Proteins in untreated human SW620 colorectal carcinoma cells (rows 1–252 of 3528)

SW620 is a human colorectal adenocarcinoma cell line that was derived from a lymph node metastasis and carries an activating KRAS mutation. Cells grown near confluence were given vehicle (0.1% DMSO) for 2 hours and lysed whole. Label-free mass spectrometry measured their proteins as the untreated reference for a drug-combination study.

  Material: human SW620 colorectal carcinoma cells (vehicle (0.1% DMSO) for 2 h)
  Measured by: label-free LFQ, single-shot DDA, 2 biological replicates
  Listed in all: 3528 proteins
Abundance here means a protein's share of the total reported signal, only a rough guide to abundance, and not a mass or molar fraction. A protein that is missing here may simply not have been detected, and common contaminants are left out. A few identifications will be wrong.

gene name,protein name,share (%)
ACTB,"Actin, cytoplasmic 1",2.4
KRT8,"Keratin, type II cytoskeletal 8",2.1
HSP90AB1,Heat shock protein HSP 90-beta,1.8
GAPDH,Glyceraldehyde-3-phosphate dehydrogenase,1.5
ENO1,Alpha-enolase,1.3
HSPA8,Heat shock cognate 71 kDa protein,1.2
PKM,Pyruvate kinase PKM,1.2
TUBA1B,Tubulin alpha-1B chain,1.1
EEF1A1/EEF1A1P5,Elongation factor 1-alpha 1,1
KRT18,"Keratin, type I cytoskeletal 18",0.89
VIM,Vimentin,0.85
LDHA,L-lactate dehydrogenase A chain,0.85
KRT19,"Keratin, type I cytoskeletal 19",0.81
TUBB4B,Tubulin beta-4B chain,0.78
PPIA,Peptidyl-prolyl cis-trans isomerase A,0.72
HNRNPA2B1,Heterogeneous nuclear ribonucleoproteins A2/B1,0.72
PRDX1,Peroxiredoxin-1,0.7
EEF2,Elongation factor 2,0.67
HSPD1,"60 kDa heat shock protein, mitochondrial",0.66
MYH9,Myosin-9,0.66
TPI1,Triosephosphate isomerase,0.65
CFL1,Cofilin-1,0.61
H2BC9/H2BC18,Histone H2B type 1-H,0.58
TMSB4X,Thymosin beta-4,0.57
PGK1,Phosphoglycerate kinase 1,0.54
PFN1,Profilin-1,0.53
LDHB,L-lactate dehydrogenase B chain,0.53
ALDOA,Fructose-bisphosphate aldolase A,0.53
HNRNPA1,Heterogeneous nuclear ribonucleoprotein A1,0.52
HNRNPK,Heterogeneous nuclear ribonucleoprotein K,0.52
ACTN4,Alpha-actinin-4,0.51
NCL,Nucleolin,0.5
HSP90AA1,Heat shock protein HSP 90-alpha,0.49
NME2,Nucleoside diphosphate kinase B,0.48
NPM1,Nucleophosmin,0.47
EIF5A/EIF5AL1,Eukaryotic translation initiation factor 5A-1,0.46
FASN,Fatty acid synthase,0.45
ANXA2/ANXA2P2,Annexin A2,0.45
EIF4A1,Eukaryotic initiation factor 4A-I,0.44
YWHAE,14-3-3 protein epsilon,0.43
H2AC14/H2AC12/H2AJ/…,Histone H2A type 1-J,0.41
H4C1,Histone H4,0.36
HMGB1,High mobility group protein B1,0.33
FLNA,Filamin-A,0.32
YWHAZ,14-3-3 protein zeta/delta,0.32
HNRNPH1,Heterogeneous nuclear ribonucleoprotein H,0.32
PLEC,Plectin,0.32
PA2G4,Proliferation-associated protein 2G4,0.31
LMNA,Prelamin-A/C,0.31
CLTC,Clathrin heavy chain 1,0.31
HSPA5,Endoplasmic reticulum chaperone BiP,0.29
HNRNPU,Heterogeneous nuclear ribonucleoprotein U,0.29
UBA1,Ubiquitin-like modifier-activating enzyme 1,0.29
DDX5,Probable ATP-dependent RNA helicase DDX5,0.29
PABPC1,Polyadenylate-binding protein 1,0.29
RAN,GTP-binding nuclear protein Ran,0.28
AHCY,Adenosylhomocysteinase,0.28
HSPA9,"Stress-70 protein, mitochondrial",0.28
CALM3/CALM2/CALM1,Calmodulin-3,0.28
PDIA3,Protein disulfide-isomerase A3,0.27
EEF1G,Elongation factor 1-gamma,0.27
RACK1,Small ribosomal subunit protein RACK1,0.27
CCT2,T-complex protein 1 subunit beta,0.26
MSN,Moesin,0.26
RPL4,Large ribosomal subunit protein uL4,0.26
MDH2,"Malate dehydrogenase, mitochondrial",0.26
HNRNPM,Heterogeneous nuclear ribonucleoprotein M,0.26
HNRNPL,Heterogeneous nuclear ribonucleoprotein L,0.25
CCT8,T-complex protein 1 subunit theta,0.25
CSE1L,Exportin-2,0.25
CCT3,T-complex protein 1 subunit gamma,0.25
RPLP2,Large ribosomal subunit protein P2,0.24
GSTP1,Glutathione S-transferase P,0.24
GOT2,"Aspartate aminotransferase, mitochondrial",0.24
RPS8,Small ribosomal subunit protein eS8,0.24
FABP5,Fatty acid-binding protein 5,0.23
RPSA,Small ribosomal subunit protein uS2,0.23
P4HB,Protein disulfide-isomerase,0.22
YBX1,Y-box-binding protein 1,0.21
TRIM28,Transcription intermediary factor 1-beta,0.21
ATP5F1B,"ATP synthase F(1) complex subunit beta, mitochondrial",0.21
XRCC6,X-ray repair cross-complementing protein 6,0.21
RPL7A,Large ribosomal subunit protein eL8,0.21
RPL6,Large ribosomal subunit protein eL6,0.21
LCP1,Plastin-2,0.21
STIP1,Stress-induced-phosphoprotein 1,0.21
HSP90B1,Endoplasmin,0.2
RPS3A,Small ribosomal subunit protein eS1,0.2
HSPE1,"10 kDa heat shock protein, mitochondrial",0.2
AHNAK,Neuroblast differentiation-associated protein AHNAK,0.2
PPA1,Inorganic pyrophosphatase,0.2
XRCC5,X-ray repair cross-complementing protein 5,0.2
SFPQ,"Splicing factor, proline- and glutamine-rich",0.2
TUBB,Tubulin beta chain,0.2
HNRNPC,Heterogeneous nuclear ribonucleoproteins C1/C2,0.2
RPL5,Large ribosomal subunit protein uL18,0.2
CALR,Calreticulin,0.2
VCP,Transitional endoplasmic reticulum ATPase,0.2
PCNA,Proliferating cell nuclear antigen,0.2
PCBP1,Poly(rC)-binding protein 1,0.19
SYNCRIP,Heterogeneous nuclear ribonucleoprotein Q,0.19
ILF3,Interleukin enhancer-binding factor 3,0.19
RPL7,Large ribosomal subunit protein uL30,0.19
VIL1,Villin-1,0.19
CCT5,T-complex protein 1 subunit epsilon,0.19
DYNC1H1,Cytoplasmic dynein 1 heavy chain 1,0.18
HNRNPD,Heterogeneous nuclear ribonucleoprotein D0,0.18
RPS3,Small ribosomal subunit protein uS3,0.18
NONO,Non-POU domain-containing octamer-binding protein,0.18
CCT4,T-complex protein 1 subunit delta,0.18
SET,Protein SET,0.18
HNRNPF,Heterogeneous nuclear ribonucleoprotein F,0.18
RPL3,Large ribosomal subunit protein uL3,0.17
DHX9,ATP-dependent RNA helicase A,0.17
SLC25A6,ADP/ATP translocase 3,0.17
RPS12,Small ribosomal subunit protein eS12,0.17
ATP5F1A,"ATP synthase F(1) complex subunit alpha, mitochondrial",0.17
ARHGDIA,Rho GDP-dissociation inhibitor 1,0.17
CCT7,T-complex protein 1 subunit eta,0.17
CCT6A,T-complex protein 1 subunit zeta,0.17
PPIB,Peptidyl-prolyl cis-trans isomerase B,0.17
PCBP2,Poly(rC)-binding protein 2,0.17
HNRNPA3,Heterogeneous nuclear ribonucleoprotein A3,0.16
YWHAB,14-3-3 protein beta/alpha,0.16
HSPA4,Heat shock 70 kDa protein 4,0.16
RPS2,Small ribosomal subunit protein uS5,0.16
TCP1,T-complex protein 1 subunit alpha,0.16
RPL12,Large ribosomal subunit protein uL11,0.15
GPI,Glucose-6-phosphate isomerase,0.15
S100A4,Protein S100-A4,0.15
RPL27,Large ribosomal subunit protein eL27,0.15
GDI2,Rab GDP dissociation inhibitor beta,0.15
SPTBN1,"Spectrin beta chain, non-erythrocytic 1",0.15
GANAB,Neutral alpha-glucosidase AB,0.15
PARK7,Parkinson disease protein 7,0.15
LRPPRC,"Leucine-rich PPR motif-containing protein, mitochondrial",0.15
KPNB1,Importin subunit beta-1,0.14
CLIC1,Chloride intracellular channel protein 1,0.14
YWHAQ,14-3-3 protein theta,0.14
RPS9,Small ribosomal subunit protein uS4,0.14
RPS4X,"Small ribosomal subunit protein eS4, X isoform",0.14
PGAM1,Phosphoglycerate mutase 1,0.14
SF3B3,Splicing factor 3B subunit 3,0.14
RPL18,Large ribosomal subunit protein eL18,0.14
RPS19,Small ribosomal subunit protein eS19,0.14
MYL6,Myosin light polypeptide 6,0.13
LMNB1,Lamin-B1,0.13
EEF1D,Elongation factor 1-delta,0.13
SPTAN1,"Spectrin alpha chain, non-erythrocytic 1",0.13
FUS,RNA-binding protein FUS,0.13
PRDX3,"Thioredoxin-dependent peroxide reductase, mitochondrial",0.13
KHSRP,Far upstream element-binding protein 2,0.13
RPL10A,Large ribosomal subunit protein uL1,0.13
IPO5,Importin-5,0.13
DDX39A,ATP-dependent RNA helicase DDX39A,0.13
RANBP1,Ran-specific GTPase-activating protein,0.13
LGALS1,Galectin-1,0.13
TPM3,Tropomyosin alpha-3 chain,0.13
MATR3,Matrin-3,0.13
TXN,Thioredoxin,0.13
RPS27A/UBA52/UBB/…,Ubiquitin-ribosomal protein eS31 fusion protein,0.12
PTBP1,Polypyrimidine tract-binding protein 1,0.12
MTHFD1,"C-1-tetrahydrofolate synthase, cytoplasmic",0.12
RPL13,Large ribosomal subunit protein eL13,0.12
PDIA4,Protein disulfide-isomerase A4,0.12
TUFM,"Elongation factor Tu, mitochondrial",0.12
FUBP1,Far upstream element-binding protein 1,0.12
SHMT2,"Serine hydroxymethyltransferase, mitochondrial",0.12
PAICS,Bifunctional phosphoribosylaminoimidazole carboxylase/phosphoribosylaminoimidazole succinocarboxamide synthetase,0.12
PRDX6,Peroxiredoxin-6,0.12
RPL15,Large ribosomal subunit protein eL15,0.12
VDAC1,Non-selective voltage-gated ion channel VDAC1,0.12
RPLP0/RPLP0P6,Large ribosomal subunit protein uL10,0.11
PTGES3,Prostaglandin E synthase 3,0.11
RBM3,RNA-binding protein 3,0.11
NAP1L1,Nucleosome assembly protein 1-like 1,0.11
IMPDH2,Inosine-5'-monophosphate dehydrogenase 2,0.11
RBBP4,Histone-binding protein RBBP4,0.11
ATIC,Bifunctional purine biosynthesis protein ATIC,0.11
PEBP1,Phosphatidylethanolamine-binding protein 1,0.11
RPS21,Small ribosomal subunit protein eS21,0.11
WDR1,WD repeat-containing protein 1,0.11
EEF1B2,Elongation factor 1-beta,0.11
EPRS1,Bifunctional glutamate/proline--tRNA ligase,0.11
DPYSL2,Dihydropyrimidinase-related protein 2,0.11
RPS18,Small ribosomal subunit protein uS13,0.11
EIF2S3/EIF2S3B,Eukaryotic translation initiation factor 2 subunit 3,0.1
PARP1,Poly [ADP-ribose] polymerase 1,0.1
C1QBP,"Complement component 1 Q subcomponent-binding protein, mitochondrial",0.1
KARS1,Lysine--tRNA ligase,0.1
TKT,Transketolase,0.1
RCC2,Protein RCC2,0.1
NUDC,Nuclear migration protein nudC,0.1
PHB1,Prohibitin 1,0.1
PTMA,Prothymosin alpha,0.1
FLNB,Filamin-B,0.1
SND1,Staphylococcal nuclease domain-containing protein 1,0.1
CBX3,Chromobox protein homolog 3,0.1
DSP,Desmoplakin,0.1
STMN1,Stathmin,0.1
STRAP,Serine-threonine kinase receptor-associated protein,0.099
RPS13,Small ribosomal subunit protein uS15,0.099
DDX3X,ATP-dependent RNA helicase DDX3X,0.098
RPS16,Small ribosomal subunit protein uS9,0.098
DDB1,DNA damage-binding protein 1,0.098
ACTN1,Alpha-actinin-1,0.098
EIF3A,Eukaryotic translation initiation factor 3 subunit A,0.097
SF3B1,Splicing factor 3B subunit 1,0.097
AARS1,"Alanine--tRNA ligase, cytoplasmic",0.097
ACAT1,"Acetyl-CoA acetyltransferase, mitochondrial",0.096
RPL32,Large ribosomal subunit protein eL32,0.096
FKBP1A,Peptidyl-prolyl cis-trans isomerase FKBP1A,0.096
TPM4,Tropomyosin alpha-4 chain,0.096
EIF3B,Eukaryotic translation initiation factor 3 subunit B,0.095
G3BP1,Ras GTPase-activating protein-binding protein 1,0.094
VDAC2,Non-selective voltage-gated ion channel VDAC2,0.094
EIF4G1,Eukaryotic translation initiation factor 4 gamma 1,0.094
RPL17,Large ribosomal subunit protein uL22,0.094
RPS11,Small ribosomal subunit protein uS17,0.093
GLUD1/GLUD2,"Glutamate dehydrogenase 1, mitochondrial",0.093
RPS20,Small ribosomal subunit protein uS10,0.093
PRKDC,DNA-dependent protein kinase catalytic subunit,0.093
ST13/ST13P4/ST13P5,Hsc70-interacting protein,0.093
PRPF8,Pre-mRNA-processing-splicing factor 8,0.093
PSAT1,Phosphoserine aminotransferase,0.092
MIF,Macrophage migration inhibitory factor,0.092
SLC25A5,ADP/ATP translocase 2,0.092
EFTUD2,116 kDa U5 small nuclear ribonucleoprotein component,0.09
FKBP4,Peptidyl-prolyl cis-trans isomerase FKBP4,0.09
FBL,rRNA 2'-O-methyltransferase fibrillarin,0.089
PSMA1,Proteasome subunit alpha type-1,0.088
CAPZB,F-actin-capping protein subunit beta,0.088
HDGF,Hepatoma-derived growth factor,0.088
SUPT16H,FACT complex subunit SPT16,0.087
DDX21,Nucleolar RNA helicase 2,0.086
TFRC,Transferrin receptor protein 1,0.086
RPS6,Small ribosomal subunit protein eS6,0.085
SRSF3,Serine/arginine-rich splicing factor 3,0.085
SSB,Lupus La protein,0.085
SOD1,Superoxide dismutase [Cu-Zn],0.085
ATP1A1,Sodium/potassium-transporting ATPase subunit alpha-1,0.085
H2BC17/H2BC3/H2BC26/…,Histone H2B type 1-O,0.084
ACLY,ATP-citrate synthase,0.084
DARS1,"Aspartate--tRNA ligase, cytoplasmic",0.083
PSMD2,26S proteasome non-ATPase regulatory subunit 2,0.083
HSPA1B/HSPA1A,Heat shock 70 kDa protein 1B,0.083
MAPRE1,Microtubule-associated protein RP/EB family member 1,0.083
HNRNPR,Heterogeneous nuclear ribonucleoprotein R,0.082
RPS15A,Small ribosomal subunit protein uS8,0.082
PRMT1,Protein arginine N-methyltransferase 1,0.082
TARS1,"Threonine--tRNA ligase 1, cytoplasmic",0.081
PGD,"6-phosphogluconate dehydrogenase, decarboxylating",0.081

Keratins 8, 18 and 19 rank near the top together with actin and the glycolytic enzymes. Vimentin is also abundant, which fits the partly mesenchymal character often described for this metastasis-derived line.